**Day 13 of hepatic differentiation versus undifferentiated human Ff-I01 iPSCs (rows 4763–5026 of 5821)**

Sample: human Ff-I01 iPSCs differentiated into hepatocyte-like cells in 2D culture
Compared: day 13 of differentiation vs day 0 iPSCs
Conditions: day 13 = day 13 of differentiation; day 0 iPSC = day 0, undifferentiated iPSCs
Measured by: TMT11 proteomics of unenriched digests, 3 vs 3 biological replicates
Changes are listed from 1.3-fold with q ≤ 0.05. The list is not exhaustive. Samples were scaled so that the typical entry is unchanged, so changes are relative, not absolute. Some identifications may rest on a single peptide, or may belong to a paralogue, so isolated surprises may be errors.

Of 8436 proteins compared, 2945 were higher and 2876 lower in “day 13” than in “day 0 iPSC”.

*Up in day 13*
gene_name,description,fold_change
LRRC4B,Leucine-rich repeat-containing protein 4B,1.7×
AP2A1,AP-2 complex subunit alpha-1,1.7×
ZNF638,Zinc finger protein 638,1.7×
MRPS16,Small ribosomal subunit protein bS16m,1.7×
CLPP,"ATP-dependent Clp protease proteolytic subunit, mitochondrial",1.7×
PPP1R18,Phostensin,1.7×
ALG6,"Dolichyl pyrophosphate Man9GlcNAc2 alpha-1,3-glucosyltransferase",1.7×
KLC4,Kinesin light chain 4,1.7×
TMEM106B,Transmembrane protein 106B,1.7×
MRPL27,"39S ribosomal protein L27, mitochondrial",1.7×
HSDL1,Inactive hydroxysteroid dehydrogenase-like protein 1,1.7×
ANXA6,Annexin,1.7×
CPPED1,Serine/threonine-protein phosphatase CPPED1,1.7×
ATP6V1H,V-type proton ATPase subunit H,1.7×
FAM91A1,Protein FAM91A1,1.7×
COX4I1,"Cytochrome c oxidase subunit 4 isoform 1, mitochondrial",1.7×
TIMM44,Mitochondrial import inner membrane translocase subunit TIM44,1.7×
PTPN21,Tyrosine-protein phosphatase non-receptor type 21,1.7×
MT-ATP6,ATP synthase F(0) complex subunit a,1.7×
IBA57,"Iron-sulfur cluster assembly factor IBA57, mitochondrial",1.7×
SFT2D3,Vesicle transport protein SFT2C,1.7×
CIC,Protein capicua homolog,1.7×
POGLUT1,Protein O-glucosyltransferase 1,1.7×
ALPK3,Alpha-protein kinase 3,1.7×
KIAA1191,Putative monooxygenase p33MONOX,1.7×
CAPG,Macrophage-capping protein,1.7×
ARL4D,ADP-ribosylation factor-like protein 4D,1.7×
RABGAP1L,Rab GTPase-activating protein 1-like,1.7×
FOXRED2,FAD-dependent oxidoreductase domain-containing protein 2,1.7×
HSCB,Iron-sulfur cluster co-chaperone protein HscB,1.7×
MARS2,"Methionine--tRNA ligase, mitochondrial",1.7×
PLEKHA3,Pleckstrin homology domain-containing family A member 3,1.7×
TMEM205,Transmembrane protein 205,1.7×
MEST,Mesoderm-specific transcript homolog protein,1.7×
TOMM6,Mitochondrial import receptor subunit TOM6 homolog,1.7×
MFSD10,Major facilitator superfamily domain-containing protein 10,1.7×
SYNM,Synemin,1.7×
LYRM4,LYR motif-containing protein 4,1.7×
NDUFA10,"NADH dehydrogenase [ubiquinone] 1 alpha subcomplex subunit 10, mitochondrial",1.7×
TIMM29,Mitochondrial import inner membrane translocase subunit Tim29,1.7×
SUPV3L1,"ATP-dependent RNA helicase SUPV3L1, mitochondrial",1.7×
PARP9,Protein mono-ADP-ribosyltransferase PARP9,1.7×
C19orf12,Protein C19orf12,1.7×
ALKBH7,"Alpha-ketoglutarate-dependent dioxygenase alkB homolog 7, mitochondrial",1.7×
AP1G2,AP-1 complex subunit gamma-like 2,1.7×
ANKRD13A,Ankyrin repeat domain-containing protein 13A,1.7×
MRPS18A,Large ribosomal subunit protein mL66,1.7×
CHD2,Chromodomain-helicase-DNA-binding protein 2,1.7×
ACOT9,"Acyl-coenzyme A thioesterase 9, mitochondrial",1.7×
ARFGAP1,ADP-ribosylation factor GTPase-activating protein 1,1.7×
ARF6,ADP-ribosylation factor 6,1.7×
NQO1,NAD(P)H dehydrogenase [quinone] 1,1.7×
SEC24C,Protein transport protein Sec24C,1.7×
NIPSNAP2,Protein NipSnap homolog 2,1.7×
RAB21,Ras-related protein Rab-21,1.7×
DNAJC11,DnaJ homolog subfamily C member 11,1.7×
STX18,Syntaxin-18,1.7×
NDUFA13,NADH dehydrogenase [ubiquinone] 1 alpha subcomplex subunit 13,1.7×
MRPS25,Small ribosomal subunit protein mS25,1.7×
EVI5,Ecotropic viral integration site 5 protein homolog,1.7×
PURB,Transcriptional regulator protein Pur-beta,1.7×
TMEM87A,Transmembrane protein 87A,1.7×
DNTTIP1,Deoxynucleotidyltransferase terminal-interacting protein 1,1.7×
MRPL40,"39S ribosomal protein L40, mitochondrial",1.7×
LIN7A,Protein lin-7 homolog A,1.7×
MEGF8,Multiple epidermal growth factor-like domains protein 8,1.7×
RAB9A,Ras-related protein Rab-9A,1.7×
GAB1,GRB2-associated-binding protein 1,1.7×
CCN1,CCN family member 1,1.7×
HSD17B4,Peroxisomal multifunctional enzyme type 2,1.7×
VAMP2,Vesicle-associated membrane protein 2,1.7×
ATP5MF,"ATP synthase F(0) complex subunit f, mitochondrial",1.7×
KHDRBS3,"KH domain-containing, RNA-binding, signal transduction-associated protein 3",1.7×
ZNF362,Zinc finger protein 362,1.7×
NCBP3,Nuclear cap-binding protein subunit 3,1.7×
CROT,Peroxisomal carnitine O-octanoyltransferase,1.7×
SFXN5,Sideroflexin-5,1.7×
hCG_1984214,"28S ribosomal protein S17, mitochondrial",1.7×
CACHD1,VWFA and cache domain-containing protein 1,1.7×
CNPY4,Protein canopy homolog 4,1.7×
FUBP3,Far upstream element-binding protein 3,1.7×
ATP5F1B,"ATP synthase F(1) complex subunit beta, mitochondrial",1.7×
PLEKHA5,Pleckstrin homology domain-containing family A member 5,1.7×
COX11,"Cytochrome c oxidase assembly protein COX11, mitochondrial",1.7×
HYCC1,Hyccin,1.7×
ACBD5,Acyl-CoA-binding domain-containing protein 5,1.7×
ING5,Inhibitor of growth protein 5,1.7×
MAP9,Microtubule-associated protein 9,1.7×
HSD17B7,3-keto-steroid reductase/17-beta-hydroxysteroid dehydrogenase 7,1.7×
AP2S1,AP-2 complex subunit sigma,1.7×
TIMM22,Mitochondrial import inner membrane translocase subunit Tim22,1.7×
GLUL,Glutamine synthetase,1.7×
L2HGDH,"L-2-hydroxyglutarate dehydrogenase, mitochondrial",1.7×
ISCU,"Iron-sulfur cluster assembly enzyme ISCU, mitochondrial",1.6×
AP2M1,AP-2 complex subunit mu,1.6×
PHF14,PHD finger protein 14,1.6×
RUFY2,RUN and FYVE domain-containing protein 2,1.6×
SULT1A3,Sulfotransferase 1A3,1.6×
TIMM50,Mitochondrial import inner membrane translocase subunit TIM50,1.6×
ARFGAP3,ADP-ribosylation factor GTPase-activating protein 3,1.6×
LASP1,LIM and SH3 domain protein 1,1.6×
ACTB,"Actin, cytoplasmic 1",1.6×
NDUFV1,"NADH dehydrogenase [ubiquinone] flavoprotein 1, mitochondrial",1.6×
POM121C,Nuclear envelope pore membrane protein POM 121C,1.6×
DHX32,Putative pre-mRNA-splicing factor ATP-dependent RNA helicase DHX32,1.6×
SFXN3,Sideroflexin-3,1.6×
PDLIM1,PDZ and LIM domain protein 1,1.6×
SLC25A33,Solute carrier family 25 member 33,1.6×
ITCH,E3 ubiquitin-protein ligase Itchy homolog,1.6×
COG5,Conserved oligomeric Golgi complex subunit 5,1.6×
NDUFA5,NADH dehydrogenase [ubiquinone] 1 alpha subcomplex subunit 5,1.6×
MT-ND6,NADH-ubiquinone oxidoreductase chain 6,1.6×
SAR1B,Small COPII coat GTPase SAR1B,1.6×
MAP7D1,MAP7 domain-containing protein 1,1.6×
SDHA,"Succinate dehydrogenase [ubiquinone] flavoprotein subunit, mitochondrial",1.6×
CIBAR1,CBY1-interacting BAR domain-containing protein 1,1.6×
TEFM,"Transcription elongation factor, mitochondrial",1.6×
TMEM167A,Protein kish-A,1.6×
RAPGEF2,Rap guanine nucleotide exchange factor 2,1.6×
SVIP,Small VCP/p97-interacting protein,1.6×
RINT1,RAD50-interacting protein 1,1.6×
GNAI2,Guanine nucleotide-binding protein G(i) subunit alpha-2,1.6×
TMEM129,E3 ubiquitin-protein ligase TM129,1.6×
GSTO1,Glutathione S-transferase omega-1,1.6×
CLTB,Clathrin light chain B,1.6×
DNAJC13,DnaJ homolog subfamily C member 13,1.6×
PTPN9,Tyrosine-protein phosphatase non-receptor type 9,1.6×
EMC6,ER membrane protein complex subunit 6,1.6×
GTF2H1,General transcription factor IIH subunit 1,1.6×
MRPL41,Large ribosomal subunit protein mL41,1.6×
LRRFIP2,Leucine-rich repeat flightless-interacting protein 2,1.6×
MRPL14,Large ribosomal subunit protein uL14m,1.6×

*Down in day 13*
gene,protein,fold_change
UBE2D2,Ubiquitin-conjugating enzyme E2 D2,1.6×
MED22,Mediator of RNA polymerase II transcription subunit 22,1.6×
EIF2B2,Translation initiation factor eIF2B subunit beta,1.6×
PSMA6,Proteasome subunit alpha type,1.6×
NSD1,"Histone-lysine N-methyltransferase, H3 lysine-36 specific",1.6×
KDM1A,Lysine-specific histone demethylase 1A,1.6×
NXT2,NTF2-related export protein 2,1.6×
HIF1AN,Hypoxia-inducible factor 1-alpha inhibitor,1.6×
TBC1D13,TBC1 domain family member 13,1.6×
RFX5,DNA-binding protein RFX5,1.6×
DDA1,DET1- and DDB1-associated protein 1,1.6×
EHD2,EH domain-containing protein 2,1.6×
PSMD12,26S proteasome non-ATPase regulatory subunit 12,1.6×
NEK9,Serine/threonine-protein kinase Nek9,1.6×
UHRF1BP1,UHRF1-binding protein 1,1.6×
REPS1,RalBP1-associated Eps domain-containing protein 1,1.6×
RNF126,E3 ubiquitin-protein ligase RNF126,1.6×
SMC5,Structural maintenance of chromosomes protein 5,1.6×
ELOF1,Transcription elongation factor 1 homolog,1.6×
RAD21,Double-strand-break repair protein rad21 homolog,1.6×
ARID1B,AT-rich interactive domain-containing protein 1B,1.6×
NOP53,Ribosome biogenesis protein NOP53,1.5×
CERT1,Ceramide transfer protein,1.5×
LSM6,U6 snRNA-associated Sm-like protein LSm6,1.5×
SUPT5H,Transcription elongation factor SPT5,1.5×
RARS1,"Arginine--tRNA ligase, cytoplasmic",1.5×
RNF169,E3 ubiquitin-protein ligase RNF169,1.5×
MAX,Protein max,1.5×
GPBP1,Vasculin,1.5×
ATE1,Arginyl-tRNA--protein transferase 1,1.5×
RAMAC,RNA guanine-N7 methyltransferase activating subunit,1.5×
CBX1,Chromobox protein homolog 1,1.5×
LRWD1,Leucine-rich repeat and WD repeat-containing protein 1,1.5×
SMNDC1,Survival of motor neuron-related-splicing factor 30,1.5×
NUP37,Nucleoporin Nup37,1.5×
TCEA2,Transcription elongation factor A protein 2,1.5×
NCL,Nucleolin,1.5×
ASL,Argininosuccinate lyase,1.5×
PPM1F,Protein phosphatase 1F,1.5×
POLR1C,DNA-directed RNA polymerases I and III subunit RPAC1,1.5×
CENPM,Centromere protein M,1.5×
MTERF3,"Transcription termination factor 3, mitochondrial",1.5×
PRPF38A,Pre-mRNA-splicing factor 38A,1.5×
PNMA1,Paraneoplastic antigen Ma1,1.5×
EPHA2,Ephrin type-A receptor 2,1.5×
CNOT8,CCR4-NOT transcription complex subunit 8,1.5×
SAMD4B,Protein Smaug homolog 2,1.5×
CHD1L,Chromodomain-helicase-DNA-binding protein 1-like,1.5×
RPL5,Large ribosomal subunit protein uL18,1.5×
RPLP0,Large ribosomal subunit protein uL10,1.5×
URI1,Unconventional prefoldin RPB5 interactor 1,1.5×
HECTD1,E3 ubiquitin-protein ligase HECTD1,1.5×
TTF1,Transcription termination factor 1,1.5×
BRK1,Protein BRICK1,1.5×
KIN,DNA/RNA-binding protein KIN17,1.5×
RAD23A,UV excision repair protein RAD23 homolog A,1.5×
CNOT10,CCR4-NOT transcription complex subunit 10,1.5×
MEX3A,RNA-binding protein MEX3A,1.5×
BRD3,Bromodomain-containing protein 3,1.5×
RPL6,Large ribosomal subunit protein eL6,1.5×
ATXN2L,Ataxin-2-like protein,1.5×
KANSL1,KAT8 regulatory NSL complex subunit 1,1.5×
ARHGEF18,Rho guanine nucleotide exchange factor 18,1.5×
RTCB,RNA-splicing ligase RtcB homolog,1.5×
AGFG1,Arf-GAP domain and FG repeat-containing protein 1,1.5×
GOLPH3L,Golgi phosphoprotein 3-like,1.5×
POLR3D,DNA-directed RNA polymerase III subunit RPC4,1.5×
ALDH16A1,Aldehyde dehydrogenase family 16 member A1,1.5×
IFT122,Intraflagellar transport protein 122 homolog,1.5×
MSTO1,Protein misato homolog 1,1.5×
STRN3,Striatin-3,1.5×
RPS10,Small ribosomal subunit protein eS10,1.5×
PCID2,PCI domain-containing protein 2,1.5×
BPTF,Nucleosome-remodeling factor subunit BPTF,1.5×
KIRREL1,Kin of IRRE-like protein 1,1.5×
BBX,HMG box transcription factor BBX,1.5×
RAD17,Cell cycle checkpoint protein RAD17,1.5×
PCGF6,Polycomb group RING finger protein 6,1.5×
TOP2B,DNA topoisomerase 2-beta,1.5×
MEX3D,RNA-binding protein MEX3D,1.5×
PPP6R1,Serine/threonine-protein phosphatase 6 regulatory subunit 1,1.5×
CPNE1,Copine-1,1.5×
CCNL2,Cyclin-L2,1.5×
SF3B2,Splicing factor 3B subunit 2,1.5×
PABIR1,PPP2R1A-PPP2R2A-interacting phosphatase regulator 1,1.5×
CCNT2,Cyclin-T2,1.5×
SPECC1L,Cytospin-A,1.5×
TRIM27,Zinc finger protein RFP,1.5×
ZNF609,Zinc finger protein 609,1.5×
RPL30,Large ribosomal subunit protein eL30,1.5×
NPEPL1,Probable aminopeptidase NPEPL1,1.5×
SF3A3,Splicing factor 3A subunit 3,1.5×
ASCC2,Activating signal cointegrator 1 complex subunit 2,1.5×
RPS23,Small ribosomal subunit protein uS12,1.5×
RPL3,Large ribosomal subunit protein uL3,1.5×
TUBB2A,Tubulin beta-2A chain,1.5×
STK25,Serine/threonine-protein kinase 25,1.5×
TBC1D17,TBC1 domain family member 17,1.5×
RB1,Retinoblastoma-associated protein,1.5×
AVL9,Late secretory pathway protein AVL9 homolog,1.5×
RPS14,Small ribosomal subunit protein uS11,1.5×
FN3KRP,Ketosamine-3-kinase,1.5×
AFG2B,ATPase family gene 2 protein homolog B,1.5×
DDX1,ATP-dependent RNA helicase DDX1,1.5×
SRPK2,SRSF protein kinase 2,1.5×
MYBBP1A,Myb-binding protein 1A,1.5×
SYNRG,Synergin gamma,1.5×
GTF3C2,General transcription factor 3C polypeptide 2,1.5×
CNOT1,CCR4-NOT transcription complex subunit 1,1.5×
UBR3,E3 ubiquitin-protein ligase UBR3,1.5×
SSU72,RNA polymerase II subunit A C-terminal domain phosphatase SSU72,1.5×
DHX35,Probable ATP-dependent RNA helicase DHX35,1.5×
KANSL3,KAT8 regulatory NSL complex subunit 3,1.5×
RPL7A,Large ribosomal subunit protein eL8,1.5×
RRP15,RRP15-like protein,1.5×
XPNPEP1,Xaa-Pro aminopeptidase 1,1.5×
UBE3A,Ubiquitin-protein ligase E3A,1.5×
AIMP1,Aminoacyl tRNA synthase complex-interacting multifunctional protein 1,1.5×
F8A1,40-kDa huntingtin-associated protein,1.5×
RPS8,Small ribosomal subunit protein eS8,1.5×
RABGGTA,Geranylgeranyl transferase type-2 subunit alpha,1.5×
SSBP3,Single-stranded DNA-binding protein 3,1.5×
UPP1,Uridine phosphorylase 1,1.5×
KRT7,"Keratin, type II cytoskeletal 7",1.5×
CCDC71L,Coiled-coil domain-containing protein 71L,1.5×
CLASRP,CLK4-associating serine/arginine rich protein,1.5×
ARHGEF10,Rho guanine nucleotide exchange factor 10,1.5×
SFSWAP,"Splicing factor, suppressor of white-apricot homolog",1.5×
EDC4,Enhancer of mRNA-decapping protein 4,1.5×
PHPT1,14 kDa phosphohistidine phosphatase,1.5×
LTN1,E3 ubiquitin-protein ligase listerin,1.5×
DDX10,Probable ATP-dependent RNA helicase DDX10,1.5×